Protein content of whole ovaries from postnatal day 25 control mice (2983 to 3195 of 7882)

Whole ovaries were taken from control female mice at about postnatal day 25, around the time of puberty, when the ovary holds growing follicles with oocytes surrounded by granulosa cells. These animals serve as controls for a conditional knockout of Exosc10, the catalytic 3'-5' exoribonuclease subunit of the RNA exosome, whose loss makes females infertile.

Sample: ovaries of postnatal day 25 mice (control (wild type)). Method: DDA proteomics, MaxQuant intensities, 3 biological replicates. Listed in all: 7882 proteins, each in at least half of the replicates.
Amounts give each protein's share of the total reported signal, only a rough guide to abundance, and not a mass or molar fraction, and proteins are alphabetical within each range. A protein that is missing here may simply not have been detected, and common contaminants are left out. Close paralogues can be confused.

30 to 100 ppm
  Aladin (Aaas) [P58742]
  AP2-associated protein kinase 1 (Aak1) [Q3UHJ0]
  Alpha-aminoadipic semialdehyde synthase, mitochondrial (Aass) [Q99K67]
  Lysophosphatidylserine lipase ABHD12 (Abhd12) [Q99LR1]
  Actin-binding LIM protein 1 (Ablim1) [Q8K4G5]
  Malonate--CoA ligase ACSF3, mitochondrial (Acsf3) [Q3URE1]
  Adipose-secreted signaling protein (Adissp) [Q9D1K7]
  Axin interactor, dorsalization-associated protein (Aida) [Q8C4Q6]
  Anaphase-promoting complex subunit 5 (Anapc5) [Q8BTZ4]
  Anoctamin-6 (Ano6) [Q6P9J9]
  AP-3 complex subunit delta-1 (Ap3d1) [O54774]
  Serum amyloid P-component (Apcs) [P12246]
  ADP-ribosylation factor GTPase-activating protein 1 (Arfgap1) [Q9EPJ9]
  Rho GTPase-activating protein 10 (Arhgap10) [Q6Y5D8]
  Rho GTPase-activating protein 17 (Arhgap17) [Q3UIA2]
  Rho GTPase-activating protein 29 (Arhgap29) [Q8CGF1]
  Rho guanine nucleotide exchange factor 6 (Arhgef6) [Q8K4I3]
  Armadillo repeat-containing X-linked protein 3 (Armcx3) [Q8BHS6]
  Armadillo-like helical domain-containing protein 3 (Armh3) [Q6PD19]
  Aryl hydrocarbon receptor nuclear translocator (Arnt) [P53762]
  Ecto-ADP-ribosyltransferase 4 (Art4) [Q9CRA0]
  Tether containing UBX domain for GLUT4 (Aspscr1) [Q8VBT9]
  Ubiquitin-like-conjugating enzyme ATG3 (Atg3) [Q9CPX6]
  Endoplasmic reticulum transmembrane helix translocase (Atp13a1) [Q9EPE9]
  Sodium/potassium-transporting ATPase subunit alpha-2 (Atp1a2) [Q6PIE5]
  V-type proton ATPase subunit H (Atp6v1h) [Q8BVE3]
  Ataxin-7-like protein 3B (Atxn7l3b) [Q3UD01]
  BPTF-associated chromatin complex component 1 (Bacc1) [Q9DCT6]
  Bromodomain-containing protein 1 (Brd1) [G5E8P1]
  BRI3-binding protein (Bri3bp) [Q8BXV2]
  C4b-binding protein (C4bpa) [P08607]
  Caspase-8 (Casp8) [O89110]
  Coiled-coil domain-containing protein 124 (Ccdc124) [Q9D8X2]
  Coiled-coil domain-containing protein 91 (Ccdc91) [Q9D8L5]
  CD63 antigen (Cd63) [P41731]
  Cyclin-dependent kinase 5 (Cdk5) [P49615]
  CDK5 regulatory subunit-associated protein 3 (Cdk5rap3) [Q99LM2]
  Cyclin-dependent kinase 9 (Cdk9) [Q99J95]
  CDKN2AIP N-terminal-like protein (Cdkn2aipnl) [Q9D211]
  Carboxymethylenebutenolidase homolog (Cmbl) [Q8R1G2]
  COX assembly mitochondrial protein homolog (Cmc1) [Q9CPZ8]
  UMP-CMP kinase 2, mitochondrial (Cmpk2) [Q3U5Q7]
  Cap-specific mRNA (nucleoside-2'-O-)-methyltransferase 1 (Cmtr1) [Q9DBC3]
  COMM domain-containing protein 2 (Commd2) [Q8BXC6]
  Coronin-7 (Coro7) [Q9D2V7]
  Serine/threonine-protein phosphatase CPPED1 (Cpped1) [Q8BFS6]
  Cleavage stimulation factor subunit 2 tau variant (Cstf2t) [Q8C7E9]
  CTTNBP2 N-terminal-like protein (Cttnbp2nl) [Q99LJ0]
  Cullin-2 (Cul2) [Q9D4H8]
  Spliceosome-associated protein CWC27 homolog (Cwc27) [Q3TKY6]
  Cytochrome P450 20A1 (Cyp20a1) [Q8BKE6]
  Small ribosomal subunit protein mS29 (Dap3) [Q9ER88]
  D-glutamate cyclase, mitochondrial (Dglucy) [Q8BH86]
  DIS3-like exonuclease 2 (Dis3l2) [Q8CI75]
  Dystrophin (Dmd) [P11531]
  Dedicator of cytokinesis protein 9 (Dock9) [Q8BIK4]
  Zinc finger protein DPF3 (Dpf3) [P58269]
  Enhancer of mRNA-decapping protein 3 (Edc3) [Q8K2D3]
  Eukaryotic translation initiation factor 4E type 2 (Eif4e2) [Q8BMB3]
  Engulfment and cell motility protein 2 (Elmo2) [Q8BHL5]
  Elongator complex protein 3 (Elp3) [Q9CZX0]
  Echinoderm microtubule-associated protein-like 4 (Eml4) [Q3UMY5]
  Protein 4.1 (Epb41) [P48193]
  Enhancer of polycomb homolog 2 (Epc2) [Q8C0I4]
  Exocyst complex component 7 (Exoc7) [O35250]
  Exosome complex component CSL4 (Exosc1) [Q9DAA6]
  Exosome complex component RRP40 (Exosc3) [Q7TQK4]
  Junctional adhesion molecule A (F11r) [O88792]
  Protein FAM114A2 (Fam114a2) [Q8VE88]
  F-BAR domain only protein 2 (Fcho2) [Q3UQN2]
  Fibroleukin (Fgl2) [P12804]
  Peptidyl-prolyl cis-trans isomerase FKBP11 (Fkbp11) [Q9D1M7]
  Fibronectin type III domain-containing protein 3B (Fndc3b) [Q6NWW9]
  FUN14 domain-containing protein 2 (Fundc2) [Q9D6K8]
  Lysosomal acid glucosylceramidase (Gba1) [P17439]
  Gamma-glutamylcyclotransferase (Ggct) [Q9D7X8]
  Geranylgeranyl pyrophosphate synthase (Ggps1) [Q9WTN0]
  Golgi-associated plant pathogenesis-related protein 1 (Glipr2) [Q9CYL5]
  Glucosamine 6-phosphate N-acetyltransferase (Gnpnat1) [Q9JK38]
  Golgin subfamily A member 2 (Golga2) [Q921M4]
  Gephyrin (Gphn) [Q8BUV3]
  Protein GPR107 (Gpr107) [Q8BUV8]
  G-rich sequence factor 1 (Grsf1) [Q8C5Q4]
  Protein Hook homolog 3 (Hook3) [Q8BUK6]
  Heat shock 70 kDa protein 12A (Hspa12a) [Q8K0U4]
  Huntingtin-interacting protein K (Hypk) [Q9CR41]
  Isopentenyl-diphosphate Delta-isomerase 1 (Idi1) [P58044]
  E3 ubiquitin-protein ligase Itchy (Itch) [Q8C863]
  Protein jagunal homolog 1 (Jagn1) [Q5XKN4]
  3-ketodihydrosphingosine reductase (Kdsr) [Q6GV12]
  Kelch-like ECH-associated protein 1 (Keap1) [Q9Z2X8]
  Laminin subunit gamma-3 (Lamc3) [Q9R0B6]
  Ribosomal biogenesis protein LAS1L (Las1l) [A2BE28]
  LEM domain-containing protein 2 (Lemd2) [Q6DVA0]
  Leukocyte receptor cluster member 8 homolog (Leng8) [Q8CBY3]
  RNA polymerase-associated protein LEO1 (Leo1) [Q5XJE5]
  Protein LLP homolog (Llph) [Q9D945]
  MAP kinase-activated protein kinase 2 (Mapkapk2) [P49138]
  Microtubule-associated protein RP/EB family member 2 (Mapre2) [Q8R001]
  Protein max (Max) [P28574]
  Membrane-bound glycerophospholipid O-acyltransferase 2 (Mboat2) [Q8R3I2]
  Mapk-regulated corepressor-interacting protein 1 (Mcrip1) [Q3UGS4]
  Mediator of DNA damage checkpoint protein 1 (Mdc1) [Q5PSV9]
  Methionine aminopeptidase 1 (Metap1) [Q8BP48]
  tRNA (guanine-N(7)-)-methyltransferase (Mettl1) [Q9Z120]
  Transport and Golgi organization protein 1 homolog (Mia3) [Q8BI84]
  [F-actin]-monooxygenase MICAL1 (Mical1) [Q8VDP3]
  Myosin phosphatase Rho-interacting protein (Mprip) [P97434]
  Large ribosomal subunit protein uL1m (Mrpl1) [Q99N96]
  Large ribosomal subunit protein mL38 (Mrpl38) [Q8K2M0]
  Large ribosomal subunit protein uL4m (Mrpl4) [Q9DCU6]
  Large ribosomal subunit protein mL50 (Mrpl50) [Q8VDT9]
  Small ribosomal subunit protein mS27 (Mrps27) [Q8BK72]
  Small ribosomal subunit protein bS1m (Mrps28) [Q9CY16]
  Matrix-remodeling-associated protein 7 (Mxra7) [Q9CZH7]
  NGFI-A-binding protein 2 (Nab2) [Q61127]
  N-acetyl-D-glucosamine kinase (Nagk) [Q9QZ08]
  Protein NDRG1 (Ndrg1) [Q62433]
  Nectin-2 (Nectin2) [P32507]
  Serine/threonine-protein kinase Nek9 (Nek9) [Q8K1R7]
  NK-tumor recognition protein (Nktr) [P30415]
  Notchless protein homolog 1 (Nle1) [Q8VEJ4]
  Nucleoside diphosphate kinase 3 (Nme3) [Q9WV85]
  N-myc-interactor (Nmi) [O35309]
  Nuclear respiratory factor 1 (Nrf1) [Q9WU00]
  Cytosolic Fe-S cluster assembly factor NUBP2 (Nubp2) [Q9R061]
  FMR1-interacting protein NUFIP2 (Nufip2) [Q5F2E7]
  Nuclear pore complex protein Nup107 (Nup107) [Q8BH74]
  Nucleoporin NUP188 (Nup188) [Q6ZQH8]
  Inactive 2'-5' oligoadenylate synthetase 1C (Oas1c) [Q924S2]
  Alpha-1-acid glycoprotein 1 (Orm1) [Q60590]
  Oxysterol-binding protein-related protein 9 (Osbpl9) [A2A8Z1]
  Esterase OVCA2 (Ovca2) [Q9D7E3]
  p21-activated protein kinase-interacting protein 1 (Pak1ip1) [Q9DCE5]
  Serine/threonine-protein kinase PAK 3 (Pak3) [Q61036]
  Paladin (Pald1) [P70261]
  Purkinje cell protein 4-like protein 1 (Pcp4l1) [Q6W8Q3]
  Peflin (Pef1) [Q8BFY6]
  Polyhomeotic-like protein 2 (Phc2) [Q9QWH1]
  Homeobox protein PKNOX2 (Pknox2) [Q8BG99]
  Pleckstrin homology domain-containing family D member 1 (Plekhd1) [B2RPU2]
  Proteolipid protein 2 (Plp2) [Q9R1Q7]
  Pogo transposable element with ZNF domain (Pogz) [Q8BZH4]
  DNA polymerase alpha subunit B (Pola2) [P33611]
  DNA-directed RNA polymerase I subunit RPA1 (Polr1a) [O35134]
  E3 ubiquitin-protein ligase PPP1R11 (Ppp1r11) [Q8K1L5]
  Protein phosphatase 1 regulatory subunit 12B (Ppp1r12b) [Q8BG95]
  Protein phosphatase 1 regulatory subunit 12C (Ppp1r12c) [Q3UMT1]
  5'-AMP-activated protein kinase subunit gamma-2 (Prkag2) [Q91WG5]
  26S proteasome non-ATPase regulatory subunit 10 (Psmd10) [Q9Z2X2]
  Polypyrimidine tract-binding protein 2 (Ptbp2) [Q91Z31]
  Tyrosine-protein phosphatase non-receptor type 23 (Ptpn23) [Q6PB44]
  Pumilio homolog 1 (Pum1) [Q80U78]
  Paxillin (Pxn) [Q8VI36]
  Glycogen phosphorylase, muscle form (Pygm) [Q9WUB3]
  Rab11 family-interacting protein 5 (Rab11fip5) [Q8R361]
  Ras-related protein Rab-31 (Rab31) [Q921E2]
  Ras-related protein Rab-4B (Rab4b) [Q91ZR1]
  Geranylgeranyl transferase type-2 subunit alpha (Rabggta) [Q9JHK4]
  E3 ubiquitin-protein ligase RBBP6 (Rbbp6) [P97868]
  Transcription factor p65 (Rela) [Q04207]
  Telomere-associated protein RIF1 (Rif1) [Q6PR54]
  RING finger protein 214 (Rnf214) [Q8BFU3]
  Ras-related GTP-binding protein C (Rragc) [Q99K70]
  RNA 3'-terminal phosphate cyclase (RtcA) [Q9D7H3]
  Sphingosine 1-phosphate receptor 1 (S1pr1) [O08530]
  Sarcosine dehydrogenase, mitochondrial (Sardh) [Q99LB7]
  Secretory carrier-associated membrane protein 4 (Scamp4) [Q9JKV5]
  Syntenin-1 (Sdcbp) [O08992]
  Histone-lysine N-methyltransferase SETD2 (Setd2) [E9Q5F9]
  Histone-lysine N-methyltransferase SETD7 (Setd7) [Q8VHL1]
  Sialate O-acetylesterase (Siae) [P70665]
  Sigma non-opioid intracellular receptor 1 (Sigmar1) [O55242]
  Synaptic vesicular amine transporter (Slc18a2) [Q8BRU6]
  High affinity copper uptake protein 1 (Slc31a1) [Q8K211]
  Choline transporter-like protein 2 (Slc44a2) [Q8BY89]
  Slit homolog 3 protein (Slit3) [Q9WVB4]
  SWI/SNF-related matrix-associated actin-dependent regulator of chromatin subfamily D member 1 (Smarcd1) [Q61466]
  Spectrin beta chain, erythrocytic (Sptb) [P15508]
  Signal recognition particle receptor subunit alpha (Srpra) [Q9DBG7]
  Protein SSXT (Ss18) [Q62280]
  Signal transducing adapter molecule 1 (Stam) [P70297]
  Extracellular sulfatase Sulf-2 (Sulf2) [Q8CFG0]
  Synaptojanin-1 (Synj1) [Q8CHC4]
  Translational activator of cytochrome c oxidase 1 (Taco1) [Q8K0Z7]
  Serine/threonine-protein kinase TAO1 (Taok1) [Q5F2E8]
  Tubulin-specific chaperone D (Tbcd) [Q8BYA0]
  Transcriptional enhancer factor TEF-1 (Tead1) [P30051]
  Mitochondrial import inner membrane translocase subunit Tim8 B (Timm8b) [P62077]
  Transmembrane protein 214 (Tmem214) [Q8BM55]
  Protein O-mannosyl-transferase TMTC3 (Tmtc3) [Q8BRH0]
  Torsin-1A (Tor1a) [Q9ER39]
  Torsin-1A-interacting protein 1 (Tor1aip1) [Q921T2]
  Tumor protein p63-regulated gene 1-like protein (Tprg1l) [Q9DBS2]
  EKC/KEOPS complex subunit Tprkb (Tprkb) [Q8QZZ7]
  Trafficking protein particle complex subunit 3 (Trappc3) [O55013]
  tRNA (guanine(37)-N(1))-methyltransferase (Trmt5) [Q9D0C4]
  Tumor susceptibility gene 101 protein (Tsg101) [Q61187]
  Thioredoxin domain-containing protein 9 (Txndc9) [Q9CQ79]
  Vesicle-associated membrane protein 7 (Vamp7) [P70280]
  Pantetheinase (Vnn1) [Q9Z0K8]
  Vacuolar protein sorting-associated protein 18 homolog (Vps18) [Q8R307]
  WD repeat-containing protein 37 (Wdr37) [Q8CBE3]
  WAS/WASL-interacting protein family member 1 (Wipf1) [Q8K1I7]
  Serine/threonine-protein kinase WNK1 (Wnk1) [P83741]
  ATPase WRNIP1 (Wrnip1) [Q91XU0]
  Exportin-4 (Xpo4) [Q9ESJ0]
  Exportin-T (Xpot) [Q9CRT8]
  Zinc fingers and homeoboxes protein 3 (Zhx3) [Q8C0Q2]
  Zinc finger matrin-type protein 2 (Zmat2) [Q9CPW7]
  Zinc finger MYM-type protein 3 (Zmym3) [Q9JLM4]
  Zinc finger protein 706 (Znf706) [Q9D115]
  Zinc finger protein ZPR1 (Zpr1) [Q62384]